PEP-dependent dihydroxyacetone kinase, ADP-binding subunit DhaL (dhaL), Escherichia coli

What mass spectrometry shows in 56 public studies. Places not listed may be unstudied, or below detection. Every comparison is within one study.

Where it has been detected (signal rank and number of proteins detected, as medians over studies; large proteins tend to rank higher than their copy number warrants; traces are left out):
* cultured cells (Escherichia coli with Escherichia phage hildybeyeler) [no. 410 of 2400 (1 study)]
* cultured cells (Escherichia coli with Escherichia virus T7) [no. 510 of 2700 (1 study)]
* cultured cells (Escherichia coli with Eggerthella lenta) [no. 670 of 1300 (1 study)]
* biofilm [no. 850 of 2100 (2 studies, 570 to 1100)]
* cultured cells [no. 860 of 1900 (51 studies, middle half 600 to 1100)]
* cultured cells (Escherichia coli with Piromyces finnis) [no. 1000 of 1600 (1 study)]

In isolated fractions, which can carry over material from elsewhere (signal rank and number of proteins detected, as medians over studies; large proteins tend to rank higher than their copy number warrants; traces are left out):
* cultured cells, inclusion bodies [no. 270 of 1100 (1 study)]
* cultured cells, soluble fraction [no. 560 of 2100 (1 study)]

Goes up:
* human serum vs RPMI medium, 2 h [Escherichia coli clinical strain B36 cells]: 1.6-fold (n=6)
* human serum vs RPMI medium, 2 h [Escherichia coli clinical strain MS14387 cells]: 1.6-fold (n=6)
* exponential phase vs lag phase [Escherichia coli K-12 DH5α cells grown in M9LB medium]: 1.7-fold (n=3)
* early stationary phase vs exponential phase [Escherichia coli K-12 DH5α cells grown in M9LB medium]: 1.5-fold (n=3)
* exponential phase vs lag phase [OOPS interphase (protein-RNA adducts) from UV-cross-linked Escherichia coli K-12 DH5α cells grown in M9LB medium]: 1.3-fold (n=3)
* early stationary phase vs exponential phase [OOPS interphase (protein-RNA adducts) from UV-cross-linked Escherichia coli K-12 DH5α cells grown in M9LB medium]: 1.4-fold (n=3)
* lon E240K suppressor vs rnpA49 parent, both at 30 C [Escherichia coli K-12 MG1655 cultures]: 1.5-fold (n=2)
* 5x rnpA49 amplification vs rnpA49 parent, both at 30 C [Escherichia coli K-12 MG1655 cultures]: 1.5-fold (n=2)

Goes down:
* fur deletion vs wild type, anaerobic growth [Escherichia coli K-12 MG1655 cells grown in MOPS glucose minimal medium]: 1.7-fold (n=3)
* 90 min outgrowth vs stationary phase (0 min) [Escherichia coli K-12 cells growing in LB]: 15-fold (n=2)
* 2,2'-dipyridyl (iron chelation) vs no chelator, in tusA deletion [Escherichia coli BW25113 cells grown anaerobically in LB with nitrate]: 1.7-fold (n=3)
* corramycin (0.125x MIC) vs DMSO [Escherichia coli ATCC 25922 cells grown in LB to early stationary phase]: 2.3-fold (n=4)